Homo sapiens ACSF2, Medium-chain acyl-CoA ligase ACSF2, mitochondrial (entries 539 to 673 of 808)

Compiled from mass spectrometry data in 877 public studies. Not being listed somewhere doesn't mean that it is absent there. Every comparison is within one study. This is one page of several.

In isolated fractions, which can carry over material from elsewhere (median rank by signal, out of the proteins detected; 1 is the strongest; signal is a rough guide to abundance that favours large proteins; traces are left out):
• liver, mitochondria; rank 54 of 520 (1 study)
• glomerulus, extracellular matrix-enriched fraction; rank 120 of 1100 (1 study)
• brain, sarkosyl-insoluble fraction; rank 280 of 2500 (1 study)
• SH-SY5Y cells, mitochondria; rank 320 of 3000 (1 study)
• Caco-2 cells, membranes; rank 300 of 2600 (1 study)
• cerebral cortex, sarkosyl-insoluble fraction; rank 260 of 1800 (1 study)
• substantia nigra, synaptosomes; rank 280 of 1100 (1 study)
• kidney organoids, cellular fraction; rank 610 of 4100 (1 study)
• glomerulus, cellular fraction; rank 470 of 2300 (1 study)
• MDA-MB-231 cells, membranes; rank 690 of 4300 (1 study)
• HEK293 cells, mitochondria; rank 700 of 2800 (4 studies, 430 to 900)
• PC-3 cells, membranes; rank 930 of 4600 (1 study)
• HEK293T cells, mitochondria; rank 740 of 2800 (2 studies, 700 to 780)
• PC-3 cells, extracellular vesicles; rank 840 of 3600 (1 study)
• kidney organoids, extracellular matrix; rank 860 of 3500 (1 study)
• iPSC-derived cortical neurons, insoluble fraction; rank 830 of 3200 (1 study)
• glioblastoma cells, mitochondria-associated membranes; rank 1300 of 7500 (1 study)
• HEK293 cells, nucleoplasm; rank 890 of 3400 (1 study)
• spinal cord, synaptoneurosomes; rank 1200 of 5500 (1 study)
• liver, low-speed pellet; rank 1000 of 3600 (1 study)
• U2OS cells, mitochondrial membranes; rank 1100 of 3600 (1 study)
• angular gyrus, sarkosyl-insoluble fraction; rank 1600 of 7500 (1 study)
• LAPC-4 cells, extracellular vesicles; rank 1600 of 5600 (1 study)
• IMR-90 cells, insoluble fraction; rank 1900 of 7300 (1 study)
• engineered vascular tissue, soluble extract; rank 2000 of 8100 (1 study)
• engineered vascular tissue, ECM-enriched extract (guanidine); rank 2300 of 7800 (1 study)

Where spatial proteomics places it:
• mitochondrion; U2OS cells, NCI-H1975 cells, Flp-In 293 cells, MRC-5 cells, fibroblasts, HFFF2 cells, liver, HEK293 cells, SGBS adipocytes, THP-1 cells, iPSC-CMs, CFBE41o- cells, A549 cells

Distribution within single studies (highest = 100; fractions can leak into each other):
• biliary tract cancer cell lines 100, pancreas cancer cell lines 65, ovary cancer cell lines 54, liver cancer cell lines 51, down to bone cancer cell lines 19
• HCC1569 cells 100, SK-BR-3 cells 63, HCC70 cells 51, HCC1937 cells 50, down to BT-549 cells 28
• MDA-MB-231 cells 100, HCC1937 cells 99, MDA-MB-453 cells 82, MDA-MB-468 cells 75, down to BT-549 cells 30
• hepatocytes 100, Kupffer cells 54, hepatic stellate cells 8
• embryoid bodies 100, foreskin fibroblasts 44, embryonic stem cells 38
• ME-1 cells 100, Kasumi-1 cells 80, THP-1 cells 72, ML-2 cells 58, down to OCI-AML2 cells 4
• G-361 cells 100, RPMI-7951 cells 39, SK-MEL-3 cells 26, A375 cells 17, down to SK-MEL-1 cells 10
• COG-LL-355h cells 100, MHH-CALL-4 cells 62, COG-LL-394h cells 61, LC4-1 cells 59, down to MN-60 cells 19
• SU.86.86 cells 100, COR-L24 cells 12, KYSE-270 cells 12, TT cells 1
• Caco-2 cells membranes 100
• Jurkat cells 100, SK-N-AS cells 70, HEK293T cells 46, CAL-33 cells 38
• adipocytes 100, white adipose tissue 76, stromal vascular fraction 41
• HepG2 cells 100, HuH-1 cells 29, SNU-182 cells 28, Huh7 cells 19, down to HLE cells 2
• A431 cells 100, MCF7 cells 97, Jurkat cells 50, LPS141 cells 42, down to K562 cells 10
• Panc 10.05 cells 100, MIA PaCa-2 cells 44, HPAC cells 26, PANC-1 cells 17, down to AsPC-1 cells 2
• HepG2 cells 100, Jurkat cells 57, MCF7 cells 51, LNCaP cells 25, down to K562 cells 1
• KURAMOCHI cells 100, CaOV3 cells 85, OVSAHO cells 68, SK-OV-3 cells 48, down to A2780 cells 35
• fractions of neural stem cells: cytosol 100, whole 90, nucleus 29
• NOMO-1 cells 100, MOLM-16 cells 86, K562 cells 42
• fractions of MDA-MB-231 cells: motile vesicles 100, blebbisomes 42, large extracellular vesicles 18, small extracellular vesicles 6

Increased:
• 6 Gy irradiation (48 h) vs untreated, in PBRM1 knockout cells, in human 1BR3-hTERT immortalized fibroblasts: 2.9x (n=2)
• gefitinib (48 h) vs untreated, both with control siRNA, in human A431 epidermoid carcinoma cells: 1.9x (n=3)
• PRDX6 knockdown vs control siRNA, in human A549 lung carcinoma cells: 3.6x (n=3)
• osteogenic induction for 14 days vs growth medium (day 0), mock control cells, in human ASC/TERT1 adipose-derived mesenchymal stem cells carrying an empty vector: 1.9x (n=3)
• adipogenic differentiation (14 days) vs undifferentiated, in human bone marrow-derived mesenchymal stromal cells expanded in culture: 3.2x (n=5)
• differentiated cells vs stem cells, in differentiated epithelial cells of human colon organoids grown in vitro vs stem cells of human colon organoids grown in vitro: 2.1x (n=3)
• cortical organoids (IDMA medium) vs undifferentiated iPSCs, in 10-week cortical organoids differentiated from human induced pluripotent stem cells vs human induced pluripotent stem cells (UCLiOO017-A-1 line): quantified only in IDMA organoid (n=3)
• cortical organoids (BrainPhys medium) vs undifferentiated iPSCs, in 10-week cortical organoids differentiated from human induced pluripotent stem cells vs human induced pluripotent stem cells (UCLiOO017-A-1 line): quantified only in BrainPhys organoid (n=3)
• 14 days of differentiation (PBS) vs undifferentiated, in human neural stem cells differentiated in culture for 14 days vs human neural stem cells in culture: 1.6x (n=3)
• 30 days of differentiation vs undifferentiated stem cells, in human neocortex-derived neuroepithelial stem cell cultures: 3.1x (n=3)
• 60 days of differentiation vs undifferentiated stem cells, in human neocortex-derived neuroepithelial stem cell cultures: 5.9x (n=3)
• 90 days of differentiation vs undifferentiated stem cells, in human neocortex-derived neuroepithelial stem cell cultures: 6.9x (n=3)
• 120 days of differentiation vs undifferentiated stem cells, in human neocortex-derived neuroepithelial stem cell cultures: 5x (n=2)
• rosiglitazone vs solvent control, in adipocytes differentiated in culture from stromal vascular fraction cells of human subcutaneous adipose tissue: 100x (n=7)
• embryoid body differentiation vs undifferentiated stem cells, in embryoid bodies differentiated from human H9 embryonic stem cells vs human H9 embryonic stem cells: 1.5x (n=3)
• embryoid body differentiation vs undifferentiated stem cells, in embryoid bodies differentiated from human HS980 embryonic stem cells vs human HS980 embryonic stem cells: 2.6x (n=3)
• doxycycline-induced EWSR1-FLI1 knockdown vs untreated, in human EW-7 Ewing sarcoma cells with doxycycline-inducible EWSR1-FLI1 shRNA: 1.9x (n=3)
• 5 µM DDI199 (48 h) vs untreated, in patient-derived GNS166 glioma stem cells: 2.4x (n=3)
• 5 µM FRB44 vs untreated, in patient-derived GNS166 glioma stem cells cultured as adherent neural stem cell cultures: 1.7x (n=4)
• 5 µM FRB56 vs untreated, in patient-derived GNS166 glioma stem cells cultured as adherent neural stem cell cultures: 1.6x (n=4)
• YRDC knockdown vs control knockdown, both in high threonine medium, in human GSC456 glioblastoma stem cells: 1.6x (n=4)
• hydrocortisone (2.75 µM, 48 h) vs vehicle, in human H1944 lung adenocarcinoma cells grown after hormone deprivation: quantified only in hydrocortisone (n=3)
• gefitinib-resistant HCC827/GR vs parental HCC827, in human HCC827 lung adenocarcinoma cells: 5.1x (n=3)
• COX6B1 knockout vs wild type, in human HEK293 cells: 1.6x (n=3)
• ATP5F1B knockout vs wild type, in human HEK293 cells: 1.8x (n=3)
• hypoxia (1% O2, 1 week) vs normoxia (21% O2), in human HEK293 wild-type cells: 1.8x (n=3)
• chronic heat stress 39 °C for 4 days vs 37 °C, wild type, in human HEK293T cells: 1.9x (n=3)
• chronic heat stress 39 °C for 4 days vs 37 °C, Hsp90α knockout, in human HEK293T cells: 2.3x (n=3)
• chronic heat stress 39 °C for 4 days vs 37 °C, Hsp90β knockout, in human HEK293T cells: 2.7x (n=3)
• DMAC1 knockout vs wild type, in human HEK293T cells: 1.9x (n=3)
• FOXRED1 knockout vs wild type, in human HEK293T cells: 1.6x (n=3)
• NDUFA8 knockout vs wild type, in human HEK293T cells: 2x (n=3)
• NDUFAF1 knockout vs wild type, in human HEK293T cells: 1.6x (n=3); this study has 2 more such comparisons
• Torin2 (24 h) vs DMSO, in human HMC3 microglial cells: 2x (n=3)
• PHD2 and GSTP1 double knockout vs control, in human HT29 colorectal cancer cells: 1.8x (n=3)
• ionizing radiation-induced senescence vs proliferating cells, in human hTERT RPE-1 retinal pigment epithelial cells: 2.3x (n=4)
• replicative senescent vs proliferative, in NP-40-insoluble fraction of human IMR90 lung fibroblasts: 1.6x (n=4)
• replicative senescent vs proliferative, both ATP-supplemented, in NP-40-insoluble fraction of human IMR90 lung fibroblasts: 1.7x (n=4)
• replicative senescent vs proliferative, in NP-40-soluble fraction of human IMR90 lung fibroblasts: 1.7x (n=4)
• replicative senescent vs proliferative, in total lysate of human IMR90 lung fibroblasts: 1.6x (n=4)
• serum starvation (0.01% FBS, 1 day) vs complete medium, in proliferative early-passage human IMR90 lung fibroblasts: 2.2x (n=3)
• replicative senescence vs proliferative cells, in human IMR90 lung fibroblasts: 1.6x (n=4)
• replicative senescence vs proliferative, in human IMR90 lung fibroblasts: 1.6x (n=4)
• replicative senescence vs proliferative, both treated with 8 uM Bortezomib for 4 h, in human IMR90 lung fibroblasts: 1.6x (n=4)
• induced hepatocytes vs iPSCs, both control, in induced hepatocytes differentiated from human iPSCs in culture vs human induced pluripotent stem cells: 14x (n=5)
• Ngn2-induced neurons (18 days) vs hiPSCs, in human hiPSC-derived Ngn2-induced neurons vs human hiPSCs: 7.7x (n=2)
• day 1 vs day 0 of neuronal differentiation, in H9 human embryonic stem cells differentiating into induced neurons by NGN2 induction: 1.4x (n=2)
• day 2 vs day 0 of neuronal differentiation, in H9 human embryonic stem cells differentiating into induced neurons by NGN2 induction: 3.4x (n=2)
• day 4 vs day 0 of neuronal differentiation, in H9 human embryonic stem cells differentiating into induced neurons by NGN2 induction: 4.9x (n=2)
• day 6 vs day 0 of neuronal differentiation, in H9 human embryonic stem cells differentiating into induced neurons by NGN2 induction: 7x (n=2); this study has 4 more such comparisons
• day 7 of neuronal induction vs undifferentiated iPSCs, in human iPSC-derived cells carrying doxycycline-inducible NGN2, cultured feeder-free: 9.5x (n=3)
• day 14 of neuronal induction vs undifferentiated iPSCs, in human iPSC-derived cells carrying doxycycline-inducible NGN2, cultured feeder-free: 8.2x (n=3)
• day 60 vs day 5 of maturation, wild type, in human iPSC-derived cardiomyocytes: 15x (n=3)
• day 60 vs day 5 of maturation, cTnC D65A mutant, in human iPSC-derived cardiomyocytes: 9.9x (n=3)
• day 17 of differentiation vs day 0, in human induced pluripotent stem cells differentiated into keratinocytes in culture: 13x (n=5)
• day 3 of neuronal differentiation vs undifferentiated iPSCs, in human KOLF2.1J iPSCs differentiated into neurons in culture: 5x (n=5)
• day 7 of neuronal differentiation vs undifferentiated iPSCs, in human KOLF2.1J iPSCs differentiated into neurons in culture: 7x (n=5)
• day 10 of neuronal differentiation vs undifferentiated iPSCs, in human KOLF2.1J iPSCs differentiated into neurons in culture: 4.7x (n=5)
• day 14 of neuronal differentiation vs undifferentiated iPSCs, in human KOLF2.1J iPSCs differentiated into neurons in culture: 3x (n=5)
• day 21 of neuronal differentiation vs undifferentiated iPSCs, in human KOLF2.1J iPSCs differentiated into neurons in culture: 2.3x (n=5)
• day 1 vs day 0 of doxycycline-induced NGN3 differentiation, in human NGN3-inducible iPSC-derived neurons (NGN3m line) differentiated in culture: 2.4x (n=3)
• day 3 vs day 0 of doxycycline-induced NGN3 differentiation, in human NGN3-inducible iPSC-derived neurons (NGN3m line) differentiated in culture: 13x (n=3)
• day 5 vs day 0 of doxycycline-induced NGN3 differentiation, in human NGN3-inducible iPSC-derived neurons (NGN3m line) differentiated in culture: 16x (n=3)
• H1N1 (MOI 5, 48 h) vs mock infection, in human iPSC-derived (KOLF2.1J) neurons differentiated for 21 days: 1.7x (n=3)
• day 7 of differentiation vs day 0 iPSCs, in human Ff-I01 iPSCs differentiated into hepatocyte-like cells in 2D culture: 1.5x (n=3)
• day 9 of differentiation vs day 0 iPSCs, in human Ff-I01 iPSCs differentiated into hepatocyte-like cells in 2D culture: 1.8x (n=3)
• day 11 of differentiation vs day 0 iPSCs, in human Ff-I01 iPSCs differentiated into hepatocyte-like cells in 2D culture: 2.9x (n=3)
• day 13 of differentiation vs day 0 iPSCs, in human Ff-I01 iPSCs differentiated into hepatocyte-like cells in 2D culture: 5.4x (n=3); this study has 2 more such comparisons
• basal-out suspension culture vs Matrigel culture, both in differentiation medium for 6 days, in human jejunal enteroids derived from adult stem cells: 1.7x (n=4)
• apical-out suspension culture vs Matrigel culture, both in differentiation medium for 6 days, in human jejunal enteroids derived from adult stem cells: 5.2x (n=4)
• pitavastatin (24 h) vs DMSO, in BRAF-inhibitor resistant cells, in human K029A melanoma cells: 1.4x (n=3)
• differentiation day 2 (48 h) vs proliferating myoblasts (day -1), in immortalized human KM155C25 skeletal muscle satellite cells: 1.3x (n=3)
• differentiation day 3 (72 h) vs proliferating myoblasts (day -1), in immortalized human KM155C25 skeletal muscle satellite cells: 1.4x (n=3)
• differentiation day 4 (96 h) vs proliferating myoblasts (day -1), in immortalized human KM155C25 skeletal muscle satellite cells: 1.4x (n=3)
• hepatocellular carcinoma vs intrahepatic cholangiocarcinoma on normal liver, in fresh-frozen tumour tissue from patients with liver or bile duct cancers: 5.6x (n=6)
• day 15 of differentiation vs day 0, wild type, in human LUHMES cells differentiated towards neurons in culture: 7.3x (n=3)
• lung adenocarcinoma vs squamous cell carcinoma, in formalin-fixed paraffin-embedded non-small cell lung cancer tissue: 1.6x (n=14)
• M1 macrophages vs monocytes, in monocyte-derived myeloid cells from healthy human blood donors vs monocytes from healthy human blood donors: 2.2x (n=3)
• M2 macrophages vs monocytes, in monocyte-derived myeloid cells from healthy human blood donors vs monocytes from healthy human blood donors: 3x (n=3)
• long-term estrogen-deprived (LTED) vs parental, both serum-starved and unstimulated, in human MCF7 breast cancer cells: 3.4x (n=3)
• tamoxifen-resistant (TAMR) vs parental, both serum-starved and unstimulated, in human MCF7 breast cancer cells: 1.7x (n=3)
• long-term estrogen-deprived (LTED) cells in their own estrogen-free medium vs parental cells in normal medium, in human MCF7 breast cancer cells: 3.6x (n=3)
• long-term estrogen deprivation vs parental regular medium, in human MCF7 breast cancer cells: 3.9x (n=3)
• CD44 siRNA knockdown vs control, in human MDA-MB-231 breast cancer cells: 1.3x (n=3)
• palbociclib (7 days) vs DMSO, in serum-containing medium, in human MDA-MB-231 breast cancer cells: 3.3x (n=2)
• palbociclib (7 days) vs DMSO, serum-free medium for the last 24 h, in human MDA-MB-231 breast cancer cells: 2.7x (n=3)
• radioresistant vs parental (radiosensitive), in human MDA-MB-231 triple-negative breast cancer cells: 2.9x (n=3)